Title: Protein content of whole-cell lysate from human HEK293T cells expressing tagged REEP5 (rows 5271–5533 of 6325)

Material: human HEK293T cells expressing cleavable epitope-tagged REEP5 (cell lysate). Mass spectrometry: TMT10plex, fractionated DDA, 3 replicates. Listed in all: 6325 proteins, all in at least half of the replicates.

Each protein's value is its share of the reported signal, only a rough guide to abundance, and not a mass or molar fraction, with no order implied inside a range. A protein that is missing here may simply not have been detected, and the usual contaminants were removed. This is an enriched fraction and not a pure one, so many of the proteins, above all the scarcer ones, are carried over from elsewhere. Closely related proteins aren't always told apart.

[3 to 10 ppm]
• AASDH Beta-alanine-activating enzyme
• ABCG2 Broad substrate specificity ATP-binding cassette transporter ABCG2  known location: cell membrane and apical cell membrane
• ABT1 Activator of basal transcription 1  known location: nucleus and nucleolus
• AHI1 Jouberin  known location: cytoplasm and cytoskeleton
• ALG3 Dol-P-Man:Man(5)GlcNAc(2)-PP-Dol alpha-1,3-mannosyltransferase  known location: endoplasmic reticulum
• ALS2 Alsin
• ANAPC4 Anaphase-promoting complex subunit 4  known location: nucleus
• ARHGEF18 Rho guanine nucleotide exchange factor 18  known location: cytoplasm and cytoskeleton
• ARID4A AT-rich interactive domain-containing protein 4A  known location: nucleus
• ARL3 ADP-ribosylation factor-like protein 3  known location: Golgi and cytoplasm
• ARMC9 LisH domain-containing protein ARMC9  known location: cytoplasm and cytoskeleton
• ATP11B Phospholipid-transporting ATPase IF  known location: recycling endosome membrane and early endosome
• ATP8B2 Phospholipid-transporting ATPase ID  known location: cell membrane and endoplasmic reticulum
• BAG1 BAG family molecular chaperone regulator 1  known location: nucleus and cytoplasm
• BCAS3 BCAS3 microtubule associated cell migration factor  known location: nucleus and cytoplasm
• BET1L BET1-like protein  known location: Golgi
• BICD1 Protein bicaudal D homolog 1  known location: Golgi
• BIRC5 Baculoviral IAP repeat-containing protein 5  known location: cytoplasm and nucleus
• BRSK2 Serine/threonine-protein kinase BRSK2  known location: cytoplasm and cytoskeleton
• BUD31 Protein BUD31 homolog  known location: nucleus
• C9orf40 Uncharacterized protein C9orf40
• CAMK4 Calcium/calmodulin-dependent protein kinase type IV  known location: cytoplasm and nucleus
• CCDC14 Coiled-coil domain-containing protein 14  known location: cytoplasm and cytoskeleton
• CCHCR1 Coiled-coil alpha-helical rod protein 1  known location: cytoplasm and nucleus
• CDC6 Cell division control protein 6 homolog  known location: nucleus and cytoplasm
• CERCAM Inactive glycosyltransferase 25 family member 3  known location: endoplasmic reticulum
• CFAP410 Cilia- and flagella-associated protein 410  known location: mitochondrion and cytoplasm
• CHST12 Carbohydrate sulfotransferase 12  known location: Golgi
• CHST14 Carbohydrate sulfotransferase 14  known location: Golgi
• CHST3 Carbohydrate sulfotransferase 3  known location: Golgi
• CIC Protein capicua homolog  known location: nucleus
• CIZ1 Cip1-interacting zinc finger protein  known location: nucleus
• CKAP2L Cytoskeleton-associated protein 2-like  known location: cytoplasm and cytoskeleton
• COL4A2 Collagen alpha-2(IV) chain  known location: secreted and extracellular space
• COQ8B Atypical kinase COQ8B, mitochondrial  known location: mitochondrion and cytoplasm
• CRACD Capping protein-inhibiting regulator of actin dynamics  known location: cytoplasm and cytosol
• CTSB Cathepsin B  known location: lysosome and melanosome
• CWC15 Spliceosome-associated protein CWC15 homolog  known location: nucleus
• CYBRD1 Plasma membrane ascorbate-dependent reductase CYBRD1  known location: cell membrane and apical cell membrane
• DBF4 Protein DBF4 homolog A  known location: nucleus
• DCTN5 Dynactin subunit 5  known location: cytoplasm and cytoskeleton
• DDHD1 Phospholipase DDHD1  known location: cytoplasm
• DEF6 Differentially expressed in FDCP 6 homolog  known location: cytoplasm and cell membrane
• DEGS1 Sphingolipid delta(4)-desaturase DES1  known location: mitochondrion and endoplasmic reticulum
• DENND6A Protein DENND6A  known location: recycling endosome and cytoplasm
• DEPDC7 DEP domain-containing protein 7
• DGKZ Diacylglycerol kinase zeta  known location: nucleus and cytoplasm
• DLG3 Disks large homolog 3
• DPP8 Dipeptidyl peptidase 8  known location: cytoplasm
• DSN1 Kinetochore-associated protein DSN1 homolog  known location: nucleus and chromosome
• E2F3 Transcription factor E2F3  known location: nucleus
• E2F5 Transcription factor E2F5  known location: nucleus
• EBP 3-beta-hydroxysteroid-Delta(8),Delta(7)-isomerase  known location: endoplasmic reticulum and nucleus
• EEFSEC Selenocysteine-specific elongation factor  known location: cytoplasm and nucleus
• EMC9 ER membrane protein complex subunit 9  known location: endoplasmic reticulum
• EPHA2 Ephrin type-A receptor 2  known location: cell membrane and cell projection
• EPHB4 Ephrin type-B receptor 4  known location: cell membrane
• ERCC6 DNA excision repair protein ERCC-6  known location: nucleus and chromosome
• ERCC8 DNA excision repair protein ERCC-8  known location: nucleus and chromosome
• ERICH1 Glutamate-rich protein 1
• ESCO2 N-acetyltransferase ESCO2  known location: nucleus and chromosome
• EVL Ena/VASP-like protein  known location: cytoplasm and cytoskeleton
• EXOC3 Exocyst complex component 3  known location: cytoplasm and perinuclear region
• FAM117B Protein FAM117B
• FAM241A Uncharacterized protein FAM241A  known location: membrane
• FBN2 Fibrillin-2  known location: secreted and extracellular space
• FBXO3 F-box only protein 3  known location: nucleus
• FBXO30 F-box only protein 30
• FBXO9 F-box only protein 9  known location: cytoplasm
• FBXW8 F-box/WD repeat-containing protein 8  known location: cytoplasm and perinuclear region
• FCSK L-fucose kinase
• FER Tyrosine-protein kinase Fer  known location: cytoplasm and cytoskeleton
• FHIP1B FHF complex subunit HOOK-interacting protein 1B
• FIGNL1 Fidgetin-like protein 1  known location: nucleus and cytoplasm
• FREM2 FRAS1-related extracellular matrix protein 2  known location: cell membrane
• FUT10 GDP-fucose protein O-fucosyltransferase 3  known location: endoplasmic reticulum and Golgi
• GAK Cyclin-G-associated kinase  known location: cytoplasm and perinuclear region
• GALNT12 Polypeptide N-acetylgalactosaminyltransferase 12  known location: Golgi
• GALNT6 Polypeptide N-acetylgalactosaminyltransferase 6  known location: Golgi
• GALT Galactose-1-phosphate uridylyltransferase
• GCDH Glutaryl-CoA dehydrogenase, mitochondrial  known location: mitochondrion
• GINM1 Glycoprotein integral membrane protein 1  known location: membrane
• GLB1L2 Beta-galactosidase-1-like protein 2  known location: secreted
• GOLGA1 Golgin subfamily A member 1  known location: Golgi and cytoplasmic vesicle
• GOSR2 Golgi SNAP receptor complex member 2  known location: Golgi and endoplasmic reticulum
• GPC1 Glypican-1  known location: cell membrane and endosome
• GPR108 Protein GPR108  known location: Golgi
• GPRIN3 G protein-regulated inducer of neurite outgrowth 3
• GREB1L GREB1-like protein  known location: membrane
• HACD2 Very-long-chain (3R)-3-hydroxyacyl-CoA dehydratase 2  known location: endoplasmic reticulum
• HCN2 Potassium/sodium hyperpolarization-activated cyclic nucleotide-gated channel 2  known location: cell membrane
• HERPUD1 Homocysteine-responsive endoplasmic reticulum-resident ubiquitin-like domain member 1 protein  known location: endoplasmic reticulum
• HIVEP1 Zinc finger protein 40  known location: nucleus and cytoplasm
• HMGXB4 HMG domain-containing protein 4  known location: nucleus
• HSPA12A Heat shock 70 kDa protein 12A  known location: cytoplasm and nucleus
• IAH1 Isoamyl acetate-hydrolyzing esterase 1 homolog
• IGBP1 Immunoglobulin-binding protein 1  known location: cytoplasm
• IL17RA Interleukin-17 receptor A  known location: cell membrane and secreted
• ILDR2 Immunoglobulin-like domain-containing receptor 2  known location: endoplasmic reticulum and cell junction
• INO80 Chromatin-remodeling ATPase INO80  known location: cytoplasm and nucleus
• INPP1 Inositol polyphosphate 1-phosphatase
• IRS2 Insulin receptor substrate 2  known location: cytoplasm and cytosol
• ISYNA1 Inositol-3-phosphate synthase 1  known location: cytoplasm
• ITPRIP Inositol 1,4,5-trisphosphate receptor-interacting protein  known location: cell membrane and nucleus
• KDM4B Lysine-specific demethylase 4B  known location: nucleus
• KDM5B Lysine-specific demethylase 5B  known location: nucleus
• KIAA0753 Protein moonraker  known location: cytoplasm and cytoskeleton
• KLHL42 Kelch-like protein 42  known location: cytoplasm and cytoskeleton
• LONRF2 LON peptidase N-terminal domain and RING finger protein 2
• LOXL2 Lysyl oxidase homolog 2  known location: secreted and extracellular space
• LPIN2 Phosphatidate phosphatase LPIN2  known location: nucleus and cytoplasm
• LRIG1 Leucine-rich repeats and immunoglobulin-like domains protein 1  known location: cell membrane
• LRRC42 Leucine-rich repeat-containing protein 42
• MADD MAP kinase-activating death domain protein  known location: cell membrane and cytoplasm
• MANEAL Glycoprotein endo-alpha-1,2-mannosidase-like protein  known location: Golgi
• MAP2K5 Dual specificity mitogen-activated protein kinase kinase 5
• MEF2D Myocyte-specific enhancer factor 2D  known location: nucleus
• MGAT1 Alpha-1,3-mannosyl-glycoprotein 2-beta-N-acetylglucosaminyltransferase  known location: Golgi and cytoplasm
• MIGA1 Mitoguardin 1  known location: mitochondrion
• MITD1 MIT domain-containing protein 1  known location: late endosome membrane and midbody
• MLST8 Target of rapamycin complex subunit LST8  known location: lysosome and cytoplasm
• MLXIP MLX-interacting protein  known location: cytoplasm and nucleus
• MTHFSD Methenyltetrahydrofolate synthase domain-containing protein
• MYOF Myoferlin  known location: cell membrane and nucleus
• NCKIPSD NCK-interacting protein with SH3 domain  known location: nucleus
• NDOR1 NADPH-dependent diflavin oxidoreductase 1  known location: cytoplasm and perinuclear region
• NDUFAF3 NADH dehydrogenase [ubiquinone] 1 alpha subcomplex assembly factor 3  known location: nucleus and mitochondrion
• NDUFB5 NADH dehydrogenase [ubiquinone] 1 beta subcomplex subunit 5, mitochondrial  known location: mitochondrion
• NECTIN3 Nectin-3  known location: cell membrane and postsynaptic cell membrane
• NEDD8 Ubiquitin-like protein NEDD8  known location: nucleus
• NEU3 Sialidase-3  known location: cell membrane and membrane
• NFE2L1 Endoplasmic reticulum membrane sensor NFE2L1  known location: endoplasmic reticulum and nucleus
• NFX1 Transcriptional repressor NF-X1  known location: nucleus
• NHERF2 Na(+)/H(+) exchange regulatory cofactor NHE-RF2  known location: endomembrane system and nucleus
• NINL Ninein-like protein  known location: cytoplasm and cytoskeleton
• NOL7 U3 small nucleolar RNA-associated protein NOL7  known location: nucleus and nucleolus
• NOP53 Ribosome biogenesis protein NOP53  known location: nucleus and nucleolus
• NRBF2 Nuclear receptor-binding factor 2  known location: nucleus and cytoplasm
• NUFIP1 FMR1-interacting protein NUFIP1  known location: nucleus
• NUFIP2 FMR1-interacting protein NUFIP2  known location: nucleus and cytoplasm
• NUS1 Dehydrodolichyl diphosphate synthase complex subunit NUS1  known location: endoplasmic reticulum
• OSBPL10 Oxysterol-binding protein-related protein 10  known location: cytoplasm and cytoskeleton
• OTULINL Inactive ubiquitin thioesterase OTULINL  known location: cytoplasm and endoplasmic reticulum
• PANK2 Pantothenate kinase 2, mitochondrial  known location: mitochondrion and nucleus
• PCDHGA11 Protocadherin gamma-A11  known location: cell membrane
• PCNX3 Pecanex-like protein 3  known location: membrane
• PCSK5 Proprotein convertase subtilisin/kexin type 5  known location: secreted and endomembrane system
• PDCD7 Programmed cell death protein 7  known location: nucleus
• PDSS1 All trans-polyprenyl-diphosphate synthase PDSS1  known location: mitochondrion
• PHLDB3 Pleckstrin homology-like domain family B member 3
• PIP4P1 Type 1 phosphatidylinositol 4,5-bisphosphate 4-phosphatase  known location: late endosome membrane and lysosome
• PLA2G15 Lysosomal phospholipase A and acyltransferase  known location: lysosome and secreted
• PLCD3 1-phosphatidylinositol 4,5-bisphosphate phosphodiesterase delta-3  known location: membrane and cytoplasm
• PLEKHH3 Pleckstrin homology domain-containing family H member 3
• PNMA2 Paraneoplastic antigen Ma2  known location: nucleus and nucleolus
• POMGNT1 Protein O-linked-mannose beta-1,2-N-acetylglucosaminyltransferase 1  known location: Golgi
• PPIP5K2 Inositol hexakisphosphate and diphosphoinositol-pentakisphosphate kinase 2  known location: cytoplasm and cytosol
• PRKCQ Protein kinase C theta type  known location: cytoplasm and cell membrane
• PRR14 Proline-rich protein 14  known location: chromosome and nucleus
• PRXL2C Peroxiredoxin-like 2C
• PSEN2 Presenilin-2  known location: endoplasmic reticulum and Golgi
• PTCH1 Protein patched homolog 1  known location: cell membrane
• PTPMT1 Phosphatidylglycerophosphatase and protein-tyrosine phosphatase 1  known location: mitochondrion
• PTPRK Receptor-type tyrosine-protein phosphatase kappa  known location: cell junction and adherens junction
• PUS3 tRNA pseudouridine(38/39) synthase  known location: nucleus
• QTRT1 Queuine tRNA-ribosyltransferase catalytic subunit 1  known location: cytoplasm and mitochondrion
• RAB20 Ras-related protein Rab-20  known location: Golgi and cytoplasmic vesicle
• RAVER1 Ribonucleoprotein PTB-binding 1  known location: nucleus and cytoplasm
• REXO1 RNA exonuclease 1 homolog  known location: nucleus
• RICTOR Rapamycin-insensitive companion of mTOR  known location: cell membrane and endoplasmic reticulum
• RIPK1 Receptor-interacting serine/threonine-protein kinase 1  known location: cytoplasm and cell membrane
• RIPOR1 Rho family-interacting cell polarization regulator 1  known location: cytoplasm and Golgi
• RNF170 E3 ubiquitin-protein ligase RNF170  known location: endoplasmic reticulum
• RNF31 E3 ubiquitin-protein ligase RNF31  known location: cytoplasm
• ROR1 Inactive tyrosine-protein kinase transmembrane receptor ROR1  known location: membrane and cell projection
• RREB1 Ras-responsive element-binding protein 1  known location: nucleus
• SDF2 Stromal cell-derived factor 2  known location: secreted
• SEMA4D Semaphorin-4D  known location: cell membrane
• SERAC1 Protein SERAC1  known location: mitochondrion and endoplasmic reticulum
• SFMBT1 Scm-like with four MBT domains protein 1  known location: nucleus
• SH3GLB2 Endophilin-B2  known location: cytoplasm
• SHQ1 Protein SHQ1 homolog  known location: cytoplasm and cytosol
• SIRPA Tyrosine-protein phosphatase non-receptor type substrate 1  known location: membrane
• SLC27A3 Long-chain fatty acid transport protein 3  known location: mitochondrion
• SLC45A4 Solute carrier family 45 member 4  known location: membrane
• SLC9A8 Sodium/hydrogen exchanger 8  known location: Golgi and endosome
• SLCO4A1 Solute carrier organic anion transporter family member 4A1  known location: cell membrane
• SMIM7 Small integral membrane protein 7  known location: membrane
• SNIP1 Smad nuclear-interacting protein 1  known location: nucleus
• SNRPB Small nuclear ribonucleoprotein-associated proteins B and B'  known location: cytoplasm and cytosol
• SOS2 Son of sevenless homolog 2
• SP3 Transcription factor Sp3  known location: nucleus and pml body
• SPATA20 Spermatogenesis-associated protein 20  known location: secreted
• SPG11 Spatacsin  known location: cytoplasm and cytosol
• SPON1 Spondin-1  known location: secreted and extracellular space
• SRGAP3 SLIT-ROBO Rho GTPase-activating protein 3
• SRR Serine racemase
• STARD13 StAR-related lipid transfer protein 13  known location: cytoplasm and membrane
• STX16 Syntaxin-16  known location: Golgi and cytoplasm
• STX17 Syntaxin-17  known location: endoplasmic reticulum and smooth endoplasmic reticulum membrane
• STX6 Syntaxin-6  known location: Golgi and recycling endosome membrane
• SYNE3 Nesprin-3  known location: nucleus and rough endoplasmic reticulum
• TAF10 Transcription initiation factor TFIID subunit 10  known location: nucleus
• TANC1 Protein TANC1  known location: postsynaptic density
• TBC1D10A TBC1 domain family member 10A  known location: cell projection and microvillus
• TBC1D22B TBC1 domain family member 22B
• TCF3 Transcription factor E2-alpha  known location: nucleus
• TMEM120A Transmembrane protein 120A  known location: cell membrane and nucleus
• TMEM132A Transmembrane protein 132A  known location: Golgi and endoplasmic reticulum
• TMEM134 Transmembrane protein 134  known location: membrane and cytoplasm
• TMEM161B Transmembrane protein 161B  known location: cell membrane
• TNFRSF10D Tumor necrosis factor receptor superfamily member 10D  known location: membrane
• TNIP1 TNFAIP3-interacting protein 1  known location: cytoplasm and nucleus
• TOMM20 Mitochondrial import receptor subunit TOM20 homolog  known location: mitochondrion
• TPD52 Tumor protein D52
• TRAM2 Translocating chain-associated membrane protein 2  known location: membrane
• TRAPPC12 Trafficking protein particle complex subunit 12  known location: endoplasmic reticulum and nucleus
• TRAPPC4 Trafficking protein particle complex subunit 4  known location: postsynaptic cell membrane and Golgi
• TRIT1 tRNA dimethylallyltransferase  known location: mitochondrion and cytoplasm
• TRPM4 Transient receptor potential cation channel subfamily M member 4  known location: cell membrane and endoplasmic reticulum
• TRPM7 Transient receptor potential cation channel subfamily M member 7  known location: cell membrane and cytoplasmic vesicle membrane
• TSPAN31 Tetraspanin-31  known location: membrane
• TTC7A Tetratricopeptide repeat protein 7A  known location: cytoplasm and cell membrane
• TTF1 Transcription termination factor 1  known location: nucleus and nucleolus
• TTI1 TELO2-interacting protein 1 homolog  known location: cytoplasm
• TTL Tubulin--tyrosine ligase
• TUSC3 Dolichyl-diphosphooligosaccharide--protein glycosyltransferase subunit TUSC3  known location: endoplasmic reticulum
• UBR1 E3 ubiquitin-protein ligase UBR1  known location: cytoplasm and cytosol
• USP37 Ubiquitin carboxyl-terminal hydrolase 37  known location: nucleus and chromosome
• VPS54 Vacuolar protein sorting-associated protein 54  known location: Golgi and membrane
• WDR25 WD repeat-containing protein 25
• WDR41 WD repeat-containing protein 41  known location: cytoplasm
• WRN Bifunctional 3'-5' exonuclease/ATP-dependent helicase WRN  known location: nucleus and nucleolus
• WWC2 Protein WWC2  known location: cytoplasm and cytosol
• YY1AP1 YY1-associated protein 1  known location: cytoplasm and nucleus
• ZBED4 Zinc finger BED domain-containing protein 4  known location: nucleus and cytoplasm
• ZBTB5 Zinc finger and BTB domain-containing protein 5  known location: nucleus
• ZBTB8OS Protein archease
• ZC3H3 Zinc finger CCCH domain-containing protein 3  known location: nucleus
• ZCCHC14 Zinc finger CCHC domain-containing protein 14
• ZFP37 Zinc finger protein 37 homolog  known location: nucleus
• ZFP62 Zinc finger protein 62 homolog  known location: nucleus
• ZKSCAN5 Zinc finger protein with KRAB and SCAN domains 5  known location: nucleus
• ZKSCAN8 Zinc finger protein with KRAB and SCAN domains 8  known location: nucleus
• ZNF112 Zinc finger protein 112  known location: nucleus
• ZNF12 Zinc finger protein 12  known location: nucleus
• ZNF131 Zinc finger protein 131  known location: nucleus
• ZNF142 Zinc finger protein 142  known location: nucleus
• ZNF195 Zinc finger protein 195  known location: nucleus
• ZNF234 Zinc finger protein 234  known location: nucleus
• ZNF235 Zinc finger protein 235  known location: nucleus
• ZNF274 Neurotrophin receptor-interacting factor homolog  known location: cytoplasm and nucleus
• ZNF354A Zinc finger protein 354A  known location: nucleus
• ZNF354B Zinc finger protein 354B  known location: nucleus
• ZNF362 Zinc finger protein 362  known location: nucleus
• ZNF398 Zinc finger protein 398  known location: nucleus
• ZNF561 Zinc finger protein 561  known location: nucleus
• ZNF609 Zinc finger protein 609  known location: nucleus
• ZNF616 Zinc finger protein 616  known location: nucleus
• ZNF691 Zinc finger protein 691  known location: nucleus
• ZNF761 Zinc finger protein 761  known location: nucleus
• ZNFX1 NFX1-type zinc finger-containing protein 1  known location: mitochondrion and cytoplasm
• ZRANB3 DNA annealing helicase and endonuclease ZRANB3  known location: nucleus and chromosome